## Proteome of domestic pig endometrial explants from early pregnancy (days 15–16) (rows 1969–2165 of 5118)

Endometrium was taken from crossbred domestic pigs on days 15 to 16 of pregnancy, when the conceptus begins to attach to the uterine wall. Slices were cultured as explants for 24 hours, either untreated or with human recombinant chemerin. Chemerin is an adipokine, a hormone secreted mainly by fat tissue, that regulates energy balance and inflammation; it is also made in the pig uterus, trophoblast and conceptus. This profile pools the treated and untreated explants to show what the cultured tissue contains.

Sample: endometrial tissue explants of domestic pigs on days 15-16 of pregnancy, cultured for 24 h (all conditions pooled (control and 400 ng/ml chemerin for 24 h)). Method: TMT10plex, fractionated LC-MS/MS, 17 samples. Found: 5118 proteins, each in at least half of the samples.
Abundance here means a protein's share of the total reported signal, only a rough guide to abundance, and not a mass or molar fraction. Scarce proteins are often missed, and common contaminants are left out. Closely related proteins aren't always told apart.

1969. THOC5 (THO complex 5) [A0A287AWA4] [88 ppm]
1970. UBA6 (UBA_e1_C domain-containing protein) [F1RVE8] [88 ppm]
1971. VDAC3 (Non-selective voltage-gated ion channel VDAC3) [Q29380] [88 ppm]
1972. CLPP (ATP-dependent Clp protease proteolytic subunit) [A0A286ZRL1] [87 ppm]
1973. KRAS (GTPase KRas isoform X2) [A0A287B854] [87 ppm]
1974. RPL18A (60S ribosomal protein L18a) [A0A287APR1] [87 ppm]
1975. YTHDF2 (YTH domain-containing protein) [I3L5J9] [87 ppm]
1976. PTPN6 (Tyrosine-protein phosphatase non-receptor type) [I3LKA3] [87 ppm]
1977. SNX9 (Sorting nexin) [I3LSD1] [87 ppm]
1978. NDUFAB1 (Acyl carrier protein) [A0A287AAR5] [87 ppm]
1979. UBA5 (UFM1-activating enzyme) [A0A287ATP9] [87 ppm]
1980. CUL1 (CULLIN_2 domain-containing protein) [F1SAD7] [87 ppm]
1981. PLBD2 (Phospholipase B-like) [F1RKC7] [87 ppm]
1982. MEMO1 (Mediator of ErbB2-driven cell motility 1) [A0A287BNP5] [87 ppm]
1983. FMOD (Fibromodulin) [F1S6B5] [87 ppm]
1984. OSTF1 (Osteoclast-stimulating factor 1) [Q8MJ49] [87 ppm]
1985. EFHD1 (Uncharacterized protein) [F1SMT0] [87 ppm]
1986. MT-CO2 (Cytochrome c oxidase subunit 2) [P50667] [87 ppm]
1987. CNDP1 (M20_dimer domain-containing protein) [A0A5G2QH09] [87 ppm]
1988. JUNB (Transcription factor jun-B) [I3LJU2] [87 ppm]
1989. RBKS (Ribokinase) [A0A5G2RG09] [87 ppm]
1990. CSK (Tyrosine-protein kinase) [F1SJ27] [87 ppm]
1991. PAFAH1B3 (Platelet-activating factor acetylhydrolase IB subunit gamma) [F1RGI2] [87 ppm]
1992. CSRP2 (Uncharacterized protein) [A0A5G2R9G8] [87 ppm]
1993. NAPG (Uncharacterized protein) [A0A287AYY9] [86 ppm]
1994. CYP1B1 (Cytochrome P450 1B1) [A0A287BJI7] [86 ppm]
1995. ASNS (Asparagine synthetase [glutamine-hydrolyzing]) [F6Q1M2] [86 ppm]
1996. SAMM50 (POTRA domain-containing protein) [A0A5G2R4T0] [86 ppm]
1997. RCSD1 (CAP-ZIP_m domain-containing protein) [F1S269] [86 ppm]
1998. F1SF13 (Cobl domain-containing protein) [86 ppm]
1999. RRP9 (U3 small nucleolar RNA-interacting protein 2) [I3LQS7] [86 ppm]
2000. SERPINA1 (Alpha-1-antitrypsin) [P50447] [86 ppm]
2001. F5 (Coagulation factor V) [Q9GLP1] [86 ppm]
2002. WBP11 (Uncharacterized protein) [F1SQ87] [86 ppm]
2003. GGT1 (Glutathione hydrolase 1 proenzyme) [P20735] [86 ppm]
2004. SNRPA1 (LRRcap domain-containing protein) [A0A5G2R0B7] [86 ppm]
2005. IFIT5 (Uncharacterized protein) [F1SCY0] [86 ppm]
2006. ATP6V0A1 (V-type proton ATPase subunit a) [A0A287BC33] [86 ppm]
2007. CDC73 (Parafibromin) [F1SAB0] [86 ppm]
2008. FBLN2 (Uncharacterized protein) [A0A287B5Q1] [85 ppm]
2009. CDKN1B (Cyclin-dependent kinase inhibitor 1B) [Q9BDC3] [85 ppm]
2010. PCNT (PACT_coil_coil domain-containing protein) [A0A287BRJ5] [85 ppm]
2011. NFKB1 (Nuclear factor NF-kappa-B p105 subunit) [A0A287AVR3] [85 ppm]
2012. ASC (Apoptosis-associated speck-like protein containing a CARD) [K7GQI7] [85 ppm]
2013. GALNT4 (Polypeptide N-acetylgalactosaminyltransferase) [A0A5G2R0V1] [85 ppm]
2014. CD81 (Tetraspanin) [A0A5G2RLN1] [85 ppm]
2015. ITPR2 (Uncharacterized protein) [I3LPN5] [85 ppm]
2016. OAS2 (2-5 oligoadenylate synthase) [A0A5G2QPJ5] [84 ppm]
2017. EXOC8 (Exocyst complex component 8) [A0A287AA07] [84 ppm]
2018. GNB1 (Guanine nucleotide-binding protein G(I)/G(S)/G(T) subunit beta-1 isoform X1) [I3LSK5] [84 ppm]
2019. ADD2 (Aldolase_II domain-containing protein) [I3L5B0] [84 ppm]
2020. ARHGAP25 (Uncharacterized protein) [A0A286ZQ80] [84 ppm]
2021. RPS6KA5 (Non-specific serine/threonine protein kinase) [I3LQZ5] [84 ppm]
2022. STAM (Uncharacterized protein) [F1RWA6] [84 ppm]
2023. CNBP (Uncharacterized protein) [A0A287B975] [84 ppm]
2024. ALAD (Delta-aminolevulinic acid dehydratase) [A0A287BGW4] [84 ppm]
2025. LXN (Latexin) [I3LN84] [84 ppm]
2026. THUMPD1 (THUMP domain-containing protein 1) [I3LLD6] [84 ppm]
2027. H6PD (Uncharacterized protein) [A0A286ZYN1] [84 ppm]
2028. PPP4R2 (Uncharacterized protein) [A0A5G2QYQ5] [83 ppm]
2029. VAC14 (Protein VAC14 homolog) [F1S3E8] [83 ppm]
2030. EIF2B2 (Uncharacterized protein) [F1S2R7] [83 ppm]
2031. GORASP2 (GRASP55_65 domain-containing protein) [A0A5G2QDE7] [83 ppm]
2032. DNAJC11 (J domain-containing protein) [A0A5G2QN68] [83 ppm]
2033. ARFGAP3 (Arf-GAP domain-containing protein) [A0A5G2QYF9] [83 ppm]
2034. TMEM19 (Ras-related protein Rab-21) [A0A287A4W6] [83 ppm]
2035. PSMB2 (Proteasome subunit beta) [A0A5G2R6J1] [83 ppm]
2036. NOS1 (Nitric oxide synthase) [F1RKF2] [83 ppm]
2037. SPECC1 (Calponin-homology (CH) domain-containing protein) [A0A287AQ48] [83 ppm]
2038. LGALS9 (Galectin) [F1RJ33] [83 ppm]
2039. CDC37L1 (CDC37_M domain-containing protein) [F1SK44] [83 ppm]
2040. UMPS (OMPdecase) [A0A5G2RBV3] [83 ppm]
2041. STRBP (Spermatid perinuclear RNA-binding protein) [A0A287B5H3] [83 ppm]
2042. SSR1 (Signal sequence receptor subunit alpha) [A0A5G2RC70] [83 ppm]
2043. FNDC1 (Uncharacterized protein) [A0A287BJZ0] [83 ppm]
2044. RALBP1 (Rho-GAP domain-containing protein) [A0A287A2V5] [83 ppm]
2045. RNF40 (E3 ubiquitin protein ligase) [A0A5G2QPN1] [82 ppm]
2046. CRYZ (Quinone oxidoreductase) [Q0MVN8] [82 ppm]
2047. TMEM33 (Uncharacterized protein) [A0A286ZXJ3] [82 ppm]
2048. NUDCD3 (NudC domain-containing protein 3) [F1SSH4] [82 ppm]
2049. ECM1 (Uncharacterized protein) [I3LC64] [82 ppm]
2050. FKBP2 (Peptidylprolyl isomerase) [A0A287ACX4] [82 ppm]
2051. SLC25A11 (Mitochondrial 2-oxoglutarate/malate carrier protein) [F1RFX9] [82 ppm]
2052. SF3B4 (Uncharacterized protein) [F1SDG0] [82 ppm]
2053. SORBS1 (Uncharacterized protein) [A0A287AGR3] [82 ppm]
2054. CMAS (CMP-N-acetylneuraminic acid synthase) [A0A5G2QLT5] [82 ppm]
2055. OLFML3 (Olfactomedin-like protein 3) [H6UWK6] [82 ppm]
2056. STRN (Striatin isoform X1) [F1S4P0] [82 ppm]
2057. ACAT2 (Uncharacterized protein) [F1SB62] [82 ppm]
2058. ASPSCR1 (UBX domain-containing protein) [A0A287AVA5] [81 ppm]
2059. SLC9A3R2 (Na(+)/H(+) exchange regulatory cofactor NHE-RF) [B6EAV5] [81 ppm]
2060. DNAJC5 (J domain-containing protein) [A0A287B9A0] [81 ppm]
2061. PDLIM4 (PDZ and LIM domain protein 4) [F1RJV5] [81 ppm]
2062. CZIB (CXXC motif containing zinc binding protein) [F1S765] [81 ppm]
2063. PUS7 (TRUD domain-containing protein) [F1SB38] [81 ppm]
2064. UBXN1 (UBX domain-containing protein) [A0A287AZM3] [81 ppm]
2065. PHLDB1 (PH domain-containing protein) [A0A5G2RAE0] [80 ppm]
2066. PHF5A (Uncharacterized protein) [A0A286ZJW8] [80 ppm]
2067. VTA1 (Uncharacterized protein) [A0A287AY26] [80 ppm]
2068. TMOD2 (Tropomodulin-2 isoform a) [A0A286ZZX1] [80 ppm]
2069. LOC100517803 (Glycine N-acyltransferase-like protein) [F1RMF6] [80 ppm]
2070. PPM1F (PPM-type phosphatase domain-containing protein) [F1RL04] [80 ppm]
2071. LOC110258364 (LIM zinc-binding domain-containing protein) [A0A5G2QZZ3] [80 ppm]
2072. TOLLIP (CUE domain-containing protein) [A0A287A3T1] [80 ppm]
2073. UFD1 (Uncharacterized protein) [A0A286ZRI2] [80 ppm]
2074. DPH5 (Diphthine methyl ester synthase) [F1S569] [80 ppm]
2075. POLR2H (DNA-directed RNA polymerases I, II, and III subunit RPABC3) [I3LCB2] [80 ppm]
2076. ESAM (Uncharacterized protein) [I3LJX8] [80 ppm]
2077. ATP6V1H (V-type proton ATPase subunit H) [Q9TVC1] [80 ppm]
2078. IVD (Butyryl-CoA dehydrogenase) [A0A5G2QWP7] [80 ppm]
2079. TTC37 (Tetratricopeptide repeat protein 37 isoform X1) [F1RNV8] [80 ppm]
2080. PLA2G4A (Phospholipase A2) [A0A287BRJ6] [80 ppm]
2081. RPS27L (40S ribosomal protein S27) [A0A5G2Q9T7] [80 ppm]
2082. SREK1 (Uncharacterized protein) [A0A287B859] [80 ppm]
2083. CDS2 (Phosphatidate cytidylyltransferase) [A0A287BFG8] [80 ppm]
2084. AAK1 (AP2-associated protein kinase 1) [A0A287A4E3] [80 ppm]
2085. P3H3 (Procollagen-proline 3-dioxygenase) [F1SLU9] [79 ppm]
2086. HPCAL1 (Hippocalcin-like protein 1) [Q06AT0] [79 ppm]
2087. GPS1 (PCI domain-containing protein) [A0A287AAK1] [79 ppm]
2088. POLE3 (CBFD_NFYB_HMF domain-containing protein) [A0A287BQV3] [79 ppm]
2089. COPS7A (PCI domain-containing protein) [A0A5G2QJQ6] [79 ppm]
2090. GFUS (GDP-4-keto-6-deoxy-D-mannose-3,5-epimerase-4-reductase) [A0A286ZUK6] [79 ppm]
2091. PI4KA (Uncharacterized protein) [A0A287AQP4] [79 ppm]
2092. RRM1 (Ribonucleoside-diphosphate reductase) [A0A5G2QLB4] [79 ppm]
2093. GPT2 (Aminotran_1_2 domain-containing protein) [F1RP04] [79 ppm]
2094. SUMO2/SUMO4 (Small ubiquitin-related modifier 2) [P61958] [79 ppm]
2095. RIPK1 (Uncharacterized protein) [A0A287BRT1] [79 ppm]
2096. DYNLL1 (Dynein light chain) [D9U8D1] [79 ppm]
2097. C9 (Complement component C9) [A0A287BH90] [79 ppm]
2098. CARM1 (Coactivator-associated arginine methyltransferase 1) [A0A286ZLV5] [79 ppm]
2099. ZPR1 (Uncharacterized protein) [F1SJT9] [78 ppm]
2100. RPS6KA1 (Ribosomal protein S6 kinase) [F1STS3] [78 ppm]
2101. POLR2A (DNA-directed RNA polymerase subunit) [I3LJR4] [78 ppm]
2102. IFI30 (Gamma-interferon-inducible-lysosomal thiol reductase) [B3SP85] [78 ppm]
2103. LSM2 (U6 snRNA-associated Sm-like protein LSm2) [A5A8V8] [78 ppm]
2104. RALGAPA2 (Rap-GAP domain-containing protein) [A0A287BN99] [78 ppm]
2105. DCLK1 (Uncharacterized protein) [A0A286ZLR2] [78 ppm]
2106. ZC3H13 (C3H1-type domain-containing protein) [A0A5G2QA93] [78 ppm]
2107. CPT2 (Carn_acyltransf domain-containing protein) [F1S764] [78 ppm]
2108. RBP1 (FABP domain-containing protein) [A0A5G2QTV7] [78 ppm]
2109. CELF1 (Uncharacterized protein) [A0A286ZW77] [78 ppm]
2110. SEPTIN4 (Septin 4) [A0A173G6G4] [78 ppm]
2111. HTT (Uncharacterized protein) [A0A287B2T0] [78 ppm]
2112. PDS5A (PDS5 cohesin associated factor A) [A0A287BMZ8] [78 ppm]
2113. GNPDA1 (Glucosamine-6-phosphate isomerase) [A0A287AHC2] [78 ppm]
2114. VWA1 (von Willebrand factor A domain-containing protein 1 isoform 1) [A0A287BKP9] [78 ppm]
2115. CNOT7 (CCR4-NOT transcription complex subunit 7) [F2Z5J3] [78 ppm]
2116. MTCL1 (DUF4482 domain-containing protein) [F1SM90] [78 ppm]
2117. CUX1 (Homeobox protein cut-like) [F1RKF9] [77 ppm]
2118. MCM6 (DNA helicase) [A0A287AR84] [77 ppm]
2119. GOLPH3L (Uncharacterized protein) [A0A287A0S1] [77 ppm]
2120. SLC4A7 (Anion exchange protein) [A0A287BP82] [77 ppm]
2121. YES1 (Tyrosine-protein kinase) [A0A287BQX1] [77 ppm]
2122. GATAD2A (GATA-type domain-containing protein) [F1S6P9] [77 ppm]
2123. STBD1 (CBM20 domain-containing protein) [F1RYS9] [77 ppm]
2124. NAALADL2 (Uncharacterized protein) [A0A287A8H5] [77 ppm]
2125. MOB1A (Uncharacterized protein) [A0A287AXK4] [77 ppm]
2126. FAF1 (UBX domain-containing protein) [A0A5G2QJL7] [77 ppm]
2127. GPX7 (Glutathione peroxidase) [A0A287A2G6] [77 ppm]
2128. DNAJB4 (Uncharacterized protein) [F1S9T0] [77 ppm]
2129. WASF2 (Wiskott-Aldrich syndrome protein family member) [F1STN6] [77 ppm]
2130. QSOX2 (Sulfhydryl oxidase) [A0A287AR56] [77 ppm]
2131. GGCT (Gamma-glutamylcyclotransferase) [F1SII1] [77 ppm]
2132. GLIPR2 (SCP domain-containing protein) [A0A5G2QA01] [77 ppm]
2133. REXO2 (Oligoribonuclease, mitochondrial) [F1SJV8] [77 ppm]
2134. SELENOW (Selenoprotein W) [Q95KL4] [77 ppm]
2135. LOC100738684 (Malignant T-cell-amplified sequence) [A0A286ZJU5] [77 ppm]
2136. SSR3 (Signal sequence receptor subunit gamma) [I3LGD6] [77 ppm]
2137. NUP160 (Uncharacterized protein) [F1SIF8] [77 ppm]
2138. ENTPD1 (Ectonucleoside triphosphate diphosphohydrolase 1) [Q9MYU4] [76 ppm]
2139. HOMER3 (Homer protein homolog 3 isoform X1) [F1S8D2] [76 ppm]
2140. SPATA18 (Mitochondria-eating protein) [D5K8A2] [76 ppm]
2141. ATP6V0D1 (V-type proton ATPase subunit) [A0A5G2QDQ1] [76 ppm]
2142. DOCK1 (Uncharacterized protein) [A0A287A2N5] [76 ppm]
2143. NDUFB9 (Complex I-B22) [K7GSE5] [76 ppm]
2144. HID1 (Protein HID1 isoform X1) [A0A286ZYE1] [76 ppm]
2145. MRPL12 (Uncharacterized protein) [A0A287ARV8] [76 ppm]
2146. PIGS (Uncharacterized protein) [I3LLF3] [76 ppm]
2147. STAU1 (Uncharacterized protein) [A0A287A9K4] [76 ppm]
2148. NTAN1 (Protein N-terminal asparagine amidohydrolase) [Q28955] [76 ppm]
2149. ACAA1 (3-ketoacyl-CoA thiolase, peroxisomal isoform X1) [A0A480UJ69] [76 ppm]
2150. RABGEF1 (Uncharacterized protein) [F1RJI2] [76 ppm]
2151. TPRKB (TP53RK binding protein) [B8Y649] [75 ppm]
2152. H1-0 (Histone H1.0) [A0A287BQW3] [75 ppm]
2153. CC2D1B (Uncharacterized protein) [F1S6H6] [75 ppm]
2154. CD93 (Complement component C1q receptor) [F1SAT8] [75 ppm]
2155. NT5E (Ecto-5-nucleotidase) [K7GSR6] [75 ppm]
2156. AIP (AH receptor-interacting protein) [F1RUZ6] [75 ppm]
2157. PEF1 (Uncharacterized protein) [A0A287AG15] [75 ppm]
2158. TNPO2 (Uncharacterized protein) [F1SEX5] [75 ppm]
2159. PLAC9 (Uncharacterized protein) [F1SER5] [75 ppm]
2160. ZBP1 (Uncharacterized protein) [A0A288CFW7] [75 ppm]
2161. TIPRL (TIP41-like protein) [F1RPV1] [75 ppm]
2162. GOPC (PDZ domain-containing protein) [A0A5G2QS18] [75 ppm]
2163. PXN (Uncharacterized protein) [A0A287BTJ4] [75 ppm]
2164. UBAP2L (UBA domain-containing protein) [I3LQ83] [75 ppm]
2165. EIF6 (Eukaryotic translation initiation factor 6) [I3L8I5] [74 ppm]